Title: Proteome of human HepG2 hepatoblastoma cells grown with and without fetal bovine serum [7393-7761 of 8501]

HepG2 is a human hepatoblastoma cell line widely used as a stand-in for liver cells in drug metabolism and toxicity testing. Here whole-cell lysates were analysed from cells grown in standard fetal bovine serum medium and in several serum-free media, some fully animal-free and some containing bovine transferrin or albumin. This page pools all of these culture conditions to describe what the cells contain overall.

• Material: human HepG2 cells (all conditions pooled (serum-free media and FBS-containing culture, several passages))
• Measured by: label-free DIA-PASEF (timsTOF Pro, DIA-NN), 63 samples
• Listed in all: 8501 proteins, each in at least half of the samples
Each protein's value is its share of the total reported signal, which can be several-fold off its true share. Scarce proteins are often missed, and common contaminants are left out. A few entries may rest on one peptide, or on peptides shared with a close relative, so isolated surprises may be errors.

Gene name,Protein name,Amount (ppm),Seen in
PCGF1,Polycomb group RING finger protein 1,6.1,59/63
CAB39L,Calcium-binding protein 39-like,6.1,63/63
ATP7A,Copper-transporting ATPase 1,6.1,63/63
SLC26A11,Sodium-independent sulfate anion transporter,6.1,59/63
ANKRD49,Ankyrin repeat domain-containing protein 49,6.1,63/63
POLR3GL,DNA-directed RNA polymerase III subunit RPC7-like,6.1,51/63
SH3TC1,SH3 domain and tetratricopeptide repeat-containing protein 1,6.1,59/63
DVL1,Segment polarity protein dishevelled homolog DVL-1,6.1,63/63
LCOR,Ligand-dependent corepressor,6.1,63/63
TRIM21,E3 ubiquitin-protein ligase TRIM21,6.1,63/63
TRIM2,Tripartite motif-containing protein 2,6.1,51/63
C6orf47,Uncharacterized protein C6orf47,6.1,53/63
PFN3,Profilin-3,6.1,56/63
CA14,Carbonic anhydrase 14,6.1,42/63
SRD5A3,Polyprenal reductase,6,49/63
TTPA,Alpha-tocopherol transfer protein,6,58/63
PLEKHH3,Pleckstrin homology domain-containing family H member 3,6,62/63
RASAL2,Ras GTPase-activating protein nGAP,6,63/63
ZNF185,Zinc finger protein 185,6,60/63
MTRFR,Mitochondrial translation release factor in rescue,6,63/63
FBXO4,F-box only protein 4,6,61/63
PRXL2C,Peroxiredoxin-like 2C,6,60/63
KDM5D,Lysine-specific demethylase 5D,6,54/63
UGT2B4,UDP-glucuronosyltransferase 2B4,6,39/63
TMEM120B,Transmembrane protein 120B,6,63/63
SLX4,Structure-specific endonuclease subunit SLX4,6,60/63
TFDP2,Transcription factor Dp-2,6,63/63
ZNF8,Zinc finger protein 8,6,63/63
KIF20B,Kinesin-like protein KIF20B,6,63/63
TSEN15,tRNA-splicing endonuclease subunit Sen15,6,63/63
ZNF770,Zinc finger protein 770,6,61/63
CSPP1,Centrosome and spindle pole-associated protein 1,6,63/63
TMEM243,Transmembrane protein 243,6,54/63
GLOD5,Glyoxalase domain-containing protein 5,6,61/63
HES1,Transcription factor HES-1,6,61/63
VNN1,Pantetheinase,6,52/63
NR2C2AP,Nuclear receptor 2C2-associated protein,6,63/63
CCDC85C,Coiled-coil domain-containing protein 85C,6,63/63
TMEM59,Transmembrane protein 59,6,62/63
SLC38A9,Neutral amino acid transporter 9,6,55/63
TMEM242,Transmembrane protein 242,6,62/63
SENP7,Sentrin-specific protease 7,6,63/63
ATF6,Cyclic AMP-dependent transcription factor ATF-6 alpha,6,63/63
SHBG,Sex hormone-binding globulin,5.9,54/63
PIP4P2,"Type 2 phosphatidylinositol 4,5-bisphosphate 4-phosphatase",5.9,63/63
AMOTL2,Angiomotin-like protein 2,5.9,63/63
TTC14,Tetratricopeptide repeat protein 14,5.9,62/63
ATP8B2,Phospholipid-transporting ATPase ID,5.9,58/63
C3orf38,Uncharacterized protein C3orf38,5.9,61/63
TATDN2,3'-5' RNA nuclease TATDN2,5.9,63/63
TMEM50B,Transmembrane protein 50B,5.9,41/63
YIPF1,Protein YIPF1,5.9,58/63
ZBTB7A,Zinc finger and BTB domain-containing protein 7A,5.9,63/63
ZNF443,Zinc finger protein 443,5.9,61/63
PLEKHJ1,Pleckstrin homology domain-containing family J member 1,5.9,56/63
HYAL2,Hyaluronidase-2,5.9,60/63
STARD3NL,STARD3 N-terminal-like protein,5.9,37/63
KLHL25,Kelch-like protein 25,5.9,63/63
CENPL,Centromere protein L,5.9,62/63
YIPF2,Protein YIPF2,5.9,63/63
ING2,Inhibitor of growth protein 2,5.9,61/63
CLDN3,Claudin-3,5.9,50/63
GCH1,GTP cyclohydrolase 1,5.9,58/63
MARCHF6,E3 ubiquitin-protein ligase MARCHF6,5.9,62/63
ARK2N,Protein ARK2N,5.9,58/63
ZNF708,Zinc finger protein 708,5.9,63/63
PCYOX1L,Prenylcysteine oxidase 1-like,5.9,34/63
RB1CC1,RB1-inducible coiled-coil protein 1,5.9,63/63
BICRAL,BRD4-interacting chromatin-remodeling complex-associated protein-like,5.9,62/63
MED31,Mediator of RNA polymerase II transcription subunit 31,5.8,63/63
TRNAU1AP,tRNA selenocysteine 1-associated protein 1,5.8,62/63
TOM1L2,TOM1-like protein 2,5.8,63/63
NECTIN3,Nectin-3,5.8,50/63
DIAPH3,Protein diaphanous homolog 3,5.8,61/63
POMT2,Protein O-mannosyl-transferase 2,5.8,55/63
H2AX,Histone H2AX,5.8,51/63
MARVELD2,MARVEL domain-containing protein 2,5.8,63/63
DUSP6,Dual specificity protein phosphatase 6,5.8,62/63
KMT2C,Histone-lysine N-methyltransferase 2C,5.8,63/63
ADAM15,Disintegrin and metalloproteinase domain-containing protein 15,5.8,58/63
ACOT11,Acyl-coenzyme A thioesterase 11,5.8,61/63
NOL3,Nucleolar protein 3,5.8,63/63
PCLAF,PCNA-associated factor,5.8,62/63
ZSWIM9,Uncharacterized protein ZSWIM9,5.8,54/63
GRAMD2B,GRAM domain-containing protein 2B,5.8,61/63
LRP8,Low-density lipoprotein receptor-related protein 8,5.8,51/63
STK11,Serine/threonine-protein kinase STK11,5.8,63/63
OFD1,Centriole and centriolar satellite protein OFD1,5.8,63/63
ZNF276,Zinc finger protein 276,5.8,63/63
TRPM4,Transient receptor potential cation channel subfamily M member 4,5.8,63/63
FAM3A,Protein FAM3A,5.8,62/63
HYAL1,Hyaluronidase-1,5.7,52/63
TXNL4A,Thioredoxin-like protein 4A,5.7,63/63
FBXW4,F-box/WD repeat-containing protein 4,5.7,56/63
TRMT2B,tRNA (uracil-5-)-methyltransferase homolog B,5.7,63/63
BMPR1A,Bone morphogenetic protein receptor type-1A,5.7,63/63
FZD5,Frizzled-5,5.7,60/63
DHX32,Putative pre-mRNA-splicing factor ATP-dependent RNA helicase DHX32,5.7,63/63
MND1,Meiotic nuclear division protein 1 homolog,5.7,54/63
WDR47,WD repeat-containing protein 47,5.7,63/63
L1RE1,LINE-1 retrotransposable element ORF1 protein,5.7,60/63
EDRF1,Erythroid differentiation-related factor 1,5.7,63/63
RGS12,Regulator of G-protein signaling 12,5.7,61/63
FLRT3,Leucine-rich repeat transmembrane protein FLRT3,5.7,63/63
PXYLP1,2-phosphoxylose phosphatase 1,5.7,59/63
FEM1B,Protein fem-1 homolog B,5.7,63/63
UBALD1,UBA-like domain-containing protein 1,5.7,42/63
IRF5,Interferon regulatory factor 5,5.7,59/63
TUBB8,Tubulin beta-8 chain,5.7,45/63
ADAT1,tRNA-specific adenosine deaminase 1,5.7,63/63
SLC35C2,Solute carrier family 35 member C2,5.7,44/63
BIN1,Myc box-dependent-interacting protein 1,5.7,42/63
PARP10,Protein mono-ADP-ribosyltransferase PARP10,5.7,63/63
ESAM,Endothelial cell-selective adhesion molecule,5.6,45/63
NMRK1,Nicotinamide riboside kinase 1,5.6,59/63
ADGRA3,Adhesion G protein-coupled receptor A3,5.6,63/63
CEP350,Centrosome-associated protein 350,5.6,63/63
TMEM41B,Transmembrane protein 41B,5.6,60/63
PIP5K1C,Phosphatidylinositol 4-phosphate 5-kinase type-1 gamma,5.6,63/63
TMEM102,Transmembrane protein 102,5.6,62/63
CD58,Lymphocyte function-associated antigen 3,5.6,63/63
CASP9,Caspase-9,5.6,61/63
SFMBT1,Scm-like with four MBT domains protein 1,5.6,63/63
TTK,Dual specificity protein kinase TTK,5.6,61/63
CHML,Rab proteins geranylgeranyltransferase component A 2,5.6,63/63
LRIG2,Leucine-rich repeats and immunoglobulin-like domains protein 2,5.6,60/63
ZWINT,Outer kinetochore KNL1 complex subunit ZWINT,5.6,54/63
ANKRD27,Ankyrin repeat domain-containing protein 27,5.6,63/63
ZNFX1,NFX1-type zinc finger-containing protein 1,5.6,63/63
NUDT6,Nucleoside diphosphate-linked moiety X motif 6,5.6,62/63
WDR76,WD repeat-containing protein 76,5.6,48/63
KCTD15,BTB/POZ domain-containing protein KCTD15,5.6,63/63
TBRG1,Transforming growth factor beta regulator 1,5.6,59/63
TEN1,CST complex subunit TEN1,5.6,58/63
PPP2R5B,Serine/threonine-protein phosphatase 2A 56 kDa regulatory subunit beta isoform,5.6,56/63
PSD3,PH and SEC7 domain-containing protein 3,5.5,63/63
ZNF385B,Zinc finger protein 385B,5.5,63/63
CASP2,Caspase-2,5.5,63/63
SLC25A36,Solute carrier family 25 member 36,5.5,63/63
BEND7,BEN domain-containing protein 7,5.5,63/63
MBL2,Mannose-binding protein C,5.5,45/63
BNIP2,BCL2/adenovirus E1B 19 kDa protein-interacting protein 2,5.5,59/63
MSN,Moesin,5.5,58/63
BHMT2,S-methylmethionine--homocysteine S-methyltransferase BHMT2,5.5,50/63
SGK3,Serine/threonine-protein kinase Sgk3,5.5,63/63
CETN2,Centrin-2,5.5,62/63
FBXO33,F-box only protein 33,5.5,53/63
INPP5B,"Type II inositol 1,4,5-trisphosphate 5-phosphatase",5.5,63/63
PIK3CB,"Phosphatidylinositol 4,5-bisphosphate 3-kinase catalytic subunit beta isoform",5.5,63/63
SEMA6A,Semaphorin-6A,5.5,60/63
SUMO3,Small ubiquitin-related modifier 3,5.5,63/63
PHF20,PHD finger protein 20,5.5,63/63
NUDT13,"NAD(P)H pyrophosphatase NUDT13, mitochondrial",5.5,63/63
HS6ST1,Heparan-sulfate 6-O-sulfotransferase 1,5.5,54/63
ZNF146,Zinc finger protein OZF,5.5,63/63
RFX7,DNA-binding protein RFX7,5.5,60/63
DGKD,Diacylglycerol kinase delta,5.5,41/63
CEP78,Centrosomal protein of 78 kDa,5.5,63/63
NEU3,Sialidase-3,5.5,63/63
ING1,Inhibitor of growth protein 1,5.5,62/63
TCEAL1,Transcription elongation factor A protein-like 1,5.5,63/63
C6orf89,Bombesin receptor-activated protein C6orf89,5.5,62/63
FAIM,Fas apoptotic inhibitory molecule 1,5.5,63/63
SPESP1,Sperm equatorial segment protein 1,5.4,61/63
HIGD1A,"HIG1 domain family member 1A, mitochondrial",5.4,63/63
CCDC85B,Coiled-coil domain-containing protein 85B,5.4,61/63
FAHD2B,"Oxaloacetate tautomerase FAHD2B, mitochondrial",5.4,63/63
SHROOM1,Protein Shroom1,5.4,63/63
JRKL,Jerky protein homolog-like,5.4,54/63
MEX3D,RNA-binding protein MEX3D,5.4,63/63
TRAPPC14,Trafficking protein particle complex subunit 14,5.4,57/63
PFKFB1,"6-phosphofructo-2-kinase/fructose-2,6-bisphosphatase 1",5.4,43/63
SLC19A2,Thiamine transporter 1,5.4,57/63
EXOC3L4,Exocyst complex component 3-like protein 4,5.4,63/63
RASSF7,Ras association domain-containing protein 7,5.4,63/63
CDK18,Cyclin-dependent kinase 18,5.4,56/63
RAB4B,Ras-related protein Rab-4B,5.4,63/63
BRI3,Membrane protein BRI3,5.4,44/63
GMIP,GEM-interacting protein,5.4,61/63
PACC1,Proton-activated chloride channel,5.4,63/63
ZHX3,Zinc fingers and homeoboxes protein 3,5.4,63/63
ZNF652,Zinc finger protein 652,5.4,63/63
VAMP2,Vesicle-associated membrane protein 2,5.4,58/63
ADCY6,Adenylate cyclase type 6,5.3,63/63
SRGAP1,SLIT-ROBO Rho GTPase-activating protein 1,5.3,60/63
ZNF574,Zinc finger protein 574,5.3,63/63
CSNK1G2,Casein kinase I isoform gamma-2,5.3,63/63
ADGRG1,Adhesion G-protein coupled receptor G1,5.3,50/63
NAALADL1,Aminopeptidase NAALADL1,5.3,55/63
OGFOD2,2-oxoglutarate and iron-dependent oxygenase domain-containing protein 2,5.3,62/63
ICOSLG,ICOS ligand,5.3,62/63
KIAA1958,Uncharacterized protein KIAA1958,5.3,63/63
MIER3,Mesoderm induction early response protein 3,5.3,60/63
YOD1,Ubiquitin thioesterase OTU1,5.3,62/63
USP18,Ubl carboxyl-terminal hydrolase 18,5.3,60/63
MUTYH,Adenine DNA glycosylase,5.3,62/63
SPIRE1,Protein spire homolog 1,5.3,63/63
GAB2,GRB2-associated-binding protein 2,5.3,61/63
ENTR1,Endosome-associated-trafficking regulator 1,5.3,59/63
PLIN4,Perilipin-4,5.3,60/63
ZNF724,Zinc finger protein 724,5.3,46/63
RAB28,Ras-related protein Rab-28,5.3,62/63
ARID5B,AT-rich interactive domain-containing protein 5B,5.3,62/63
FAM171A2,Protein FAM171A2,5.3,47/63
CSRP2,Cysteine and glycine-rich protein 2,5.3,58/63
CYP19A1,Aromatase,5.3,62/63
FNIP1,Folliculin-interacting protein 1,5.3,61/63
RASA4,Ras GTPase-activating protein 4,5.3,56/63
ZFAND5,AN1-type zinc finger protein 5,5.3,62/63
IFT122,Intraflagellar transport protein 122 homolog,5.2,61/63
CFAP97,Cilia- and flagella-associated protein 97,5.2,63/63
TMTC4,Protein O-mannosyl-transferase TMTC4,5.2,61/63
LARGE2,Xylosyl- and glucuronyltransferase LARGE2,5.2,46/63
CCDC28A,Coiled-coil domain-containing protein 28A,5.2,62/63
KXD1,KxDL motif-containing protein 1,5.2,63/63
AGGF1,Angiogenic factor with G patch and FHA domains 1,5.2,62/63
PRR14L,Protein PRR14L,5.2,62/63
SSX2IP,Afadin- and alpha-actinin-binding protein,5.2,56/63
NBEA,Neurobeachin,5.2,63/63
PLEKHA3,Pleckstrin homology domain-containing family A member 3,5.2,50/63
UBN1,Ubinuclein-1,5.2,62/63
NEURL4,Neuralized-like protein 4,5.2,63/63
KLF10,Krueppel-like factor 10,5.2,59/63
METTL18,Histidine protein methyltransferase 1 homolog,5.2,61/63
TSR3,18S rRNA aminocarboxypropyltransferase,5.2,59/63
ACSM5,"Acyl-coenzyme A synthetase ACSM5, mitochondrial",5.2,61/63
NCOA1,Nuclear receptor coactivator 1,5.2,58/63
GDPGP1,GDP-D-glucose phosphorylase 1,5.2,62/63
ZFP36L1,mRNA decay activator protein ZFP36L1,5.2,57/63
TNKS,Poly [ADP-ribose] polymerase tankyrase-1,5.2,62/63
ADCK1,AarF domain-containing protein kinase 1,5.2,63/63
FAM168A,Protein FAM168A,5.2,55/63
CSF1,Macrophage colony-stimulating factor 1,5.1,63/63
MAST3,Microtubule-associated serine/threonine-protein kinase 3,5.1,63/63
RPAP2,Putative RNA polymerase II subunit B1 CTD phosphatase RPAP2,5.1,63/63
DEAF1,Deformed epidermal autoregulatory factor 1 homolog,5.1,45/63
DTWD1,tRNA-uridine aminocarboxypropyltransferase 1,5.1,62/63
PEA15,Astrocytic phosphoprotein PEA-15,5.1,57/63
GTF3A,Transcription factor IIIA,5.1,61/63
CAPN15,Calpain-15,5.1,63/63
BCL2L2,Bcl-2-like protein 2,5.1,63/63
E2F3,Transcription factor E2F3,5.1,61/63
CRYM,Ketimine reductase mu-crystallin,5.1,54/63
MYO15B,Unconventional myosin-XVB,5.1,56/63
AIRIM,AFG2-interacting ribosome maturation factor,5.1,63/63
BARD1,BRCA1-associated RING domain protein 1,5.1,60/63
TMCC1,Transmembrane and coiled-coil domains protein 1,5.1,63/63
FBXO6,F-box only protein 6,5.1,63/63
ATP13A2,Polyamine-transporting ATPase 13A2,5.1,61/63
PHF12,PHD finger protein 12,5.1,62/63
DENND4B,DENN domain-containing protein 4B,5,62/63
PSD4,PH and SEC7 domain-containing protein 4,5,51/63
FST,Follistatin,5,59/63
STON2,Stonin-2,5,61/63
BICRA,BRD4-interacting chromatin-remodeling complex-associated protein,5,63/63
C19orf53,Leydig cell tumor 10 kDa protein homolog,5,51/63
ENC1,Ectoderm-neural cortex protein 1,5,56/63
PARP9,Protein mono-ADP-ribosyltransferase PARP9,5,63/63
TEAD4,Transcriptional enhancer factor TEF-3,5,50/63
TSPYL2,Testis-specific Y-encoded-like protein 2,5,51/63
LIN52,Protein lin-52 homolog,5,62/63
ADIPOR1,Adiponectin receptor protein 1,5,55/63
TSC22D2,TSC22 domain family protein 2,5,52/63
UCK1,Uridine-cytidine kinase 1,5,60/63
DNAJC22,DnaJ homolog subfamily C member 22,5,48/63
TWSG1,Twisted gastrulation protein homolog 1,5,63/63
CUL9,Cullin-9,5,57/63
STIMATE,Store-operated calcium entry regulator STIMATE,4.9,60/63
PEMT,Phosphatidylethanolamine N-methyltransferase,4.9,62/63
ZC3H3,Zinc finger CCCH domain-containing protein 3,4.9,62/63
HMGXB4,HMG domain-containing protein 4,4.9,63/63
ACTMAP,Actin maturation protease,4.9,60/63
ZMAT3,Zinc finger matrin-type protein 3,4.9,63/63
BCL2L11,Bcl-2-like protein 11,4.9,59/63
SLC37A2,Glucose-6-phosphate exchanger SLC37A2,4.9,49/63
FZD6,Frizzled-6,4.9,63/63
TIMM17A,Mitochondrial import inner membrane translocase subunit Tim17-A,4.9,63/63
SPCS1,Signal peptidase complex subunit 1,4.9,40/63
BNIP3L,BCL2/adenovirus E1B 19 kDa protein-interacting protein 3-like,4.9,57/63
MBP,Myelin basic protein,4.9,63/63
TMCO6,Transmembrane and coiled-coil domain-containing protein 6,4.9,55/63
ROGDI,Protein rogdi homolog,4.9,63/63
CHIC2,Cysteine-rich hydrophobic domain-containing protein 2,4.9,45/63
SNX21,Sorting nexin-21,4.9,57/63
PPP1R16A,Protein phosphatase 1 regulatory subunit 16A,4.9,56/63
ZNF646,Zinc finger protein 646,4.9,63/63
LRRC42,Leucine-rich repeat-containing protein 42,4.9,63/63
FHIP2B,FHF complex subunit HOOK-interacting protein 2B,4.9,58/63
ASPM,Abnormal spindle-like microcephaly-associated protein,4.9,62/63
TFE3,Transcription factor E3,4.8,62/63
ATP8A1,Phospholipid-transporting ATPase IA,4.8,58/63
FBXW2,F-box/WD repeat-containing protein 2,4.8,49/63
FGD1,"FYVE, RhoGEF and PH domain-containing protein 1",4.8,58/63
RNF14,E3 ubiquitin-protein ligase RNF14,4.8,61/63
PRDM2,PR domain zinc finger protein 2,4.8,60/63
ZBTB38,Zinc finger and BTB domain-containing protein 38,4.8,63/63
PHF21A,PHD finger protein 21A,4.8,63/63
MIB2,E3 ubiquitin-protein ligase MIB2,4.8,63/63
COL4A6,Collagen alpha-6(IV) chain,4.8,33/63
ATG14,Beclin 1-associated autophagy-related key regulator,4.8,63/63
FANCA,Fanconi anemia group A protein,4.8,63/63
MEX3A,RNA-binding protein MEX3A,4.8,63/63
TRAFD1,TRAF-type zinc finger domain-containing protein 1,4.8,60/63
SRSF12,Serine/arginine-rich splicing factor 12,4.8,61/63
ZNF691,Zinc finger protein 691,4.8,63/63
TULP3,Tubby-related protein 3,4.8,46/63
MIER2,Mesoderm induction early response protein 2,4.8,54/63
BRDT,Bromodomain testis-specific protein,4.7,45/63
SMO,Protein smoothened,4.7,54/63
ZNF791,Zinc finger protein 791,4.7,63/63
MLLT10,Protein AF-10,4.7,63/63
SHKBP1,SH3KBP1-binding protein 1,4.7,62/63
ARL4D,ADP-ribosylation factor-like protein 4D,4.7,56/63
RASSF1,Ras association domain-containing protein 1,4.7,43/63
ARHGAP32,Rho GTPase-activating protein 32,4.7,63/63
LRRC3,Leucine-rich repeat-containing protein 3,4.7,54/63
HGSNAT,Heparan-alpha-glucosaminide N-acetyltransferase,4.7,53/63
ITGB1BP1,Integrin beta-1-binding protein 1,4.7,46/63
OIP5,Protein Mis18-beta,4.7,63/63
ICE1,Little elongation complex subunit 1,4.7,60/63
TMEM44,Transmembrane protein 44,4.7,61/63
TOPBP1,DNA topoisomerase 2-binding protein 1,4.7,63/63
USP6NL,USP6 N-terminal-like protein,4.7,63/63
ZNF813,Zinc finger protein 813,4.7,63/63
ZNF445,Zinc finger protein 445,4.7,63/63
YDJC,Carbohydrate deacetylase,4.7,57/63
LRRC28,Leucine-rich repeat-containing protein 28,4.7,63/63
OTX1,Homeobox protein OTX1,4.7,63/63
APOL1,Apolipoprotein L1,4.7,50/63
PITPNM2,Membrane-associated phosphatidylinositol transfer protein 2,4.7,61/63
AMD1,S-adenosylmethionine decarboxylase proenzyme,4.6,55/63
SLC44A3,Choline transporter-like protein 3,4.6,62/63
CD47,Leukocyte surface antigen CD47,4.6,38/63
KDM4B,Lysine-specific demethylase 4B,4.6,63/63
PLXNC1,Plexin-C1,4.6,59/63
LDB1,LIM domain-binding protein 1,4.6,62/63
ZCCHC14,Zinc finger CCHC domain-containing protein 14,4.6,63/63
RNF113B,RING finger protein 113B,4.6,38/63
MNX1,Motor neuron and pancreas homeobox protein 1,4.6,57/63
TMEM127,Transmembrane protein 127,4.6,52/63
UBE3B,Ubiquitin-protein ligase E3B,4.6,61/63
PPFIA3,Liprin-alpha-3,4.6,61/63
CYP3A5,Cytochrome P450 3A5,4.6,59/63
MEF2D,Myocyte-specific enhancer factor 2D,4.6,62/63
FBXO31,F-box only protein 31,4.6,58/63
EVL,Ena/VASP-like protein,4.6,63/63
KDM6B,Lysine-specific demethylase 6B,4.6,61/63
RMI1,RecQ-mediated genome instability protein 1,4.6,63/63
ABCG2,Broad substrate specificity ATP-binding cassette transporter ABCG2,4.6,52/63
CEP135,Centrosomal protein of 135 kDa,4.6,60/63
TSTD2,Thiosulfate sulfurtransferase/rhodanese-like domain-containing protein 2,4.6,56/63
RAB3IL1,Guanine nucleotide exchange factor for Rab-3A,4.6,59/63
SIRT4,"NAD-dependent protein lipoamidase sirtuin-4, mitochondrial",4.6,60/63
SPDL1,Protein Spindly,4.6,60/63
GRB10,Growth factor receptor-bound protein 10,4.6,62/63
TUT1,Speckle targeted PIP5K1A-regulated poly(A) polymerase,4.6,63/63
ARNT,Aryl hydrocarbon receptor nuclear translocator,4.6,63/63
CAPN5,Calpain-5,4.6,63/63
FBXO42,F-box only protein 42,4.6,62/63
TNFAIP8,Tumor necrosis factor alpha-induced protein 8,4.6,42/63
TMEM143,Transmembrane protein 143,4.6,60/63
MINDY2,Ubiquitin carboxyl-terminal hydrolase MINDY-2,4.5,62/63
KIAA1191,Putative monooxygenase p33MONOX,4.5,63/63
CTC1,CST complex subunit CTC1,4.5,63/63
SARAF,Store-operated calcium entry-associated regulatory factor,4.5,63/63
ELOVL6,Very long chain fatty acid elongase 6,4.5,62/63
CDCA3,Cell division cycle-associated protein 3,4.5,63/63
AASDH,Beta-alanine-activating enzyme,4.5,63/63
TAF13,Transcription initiation factor TFIID subunit 13,4.5,58/63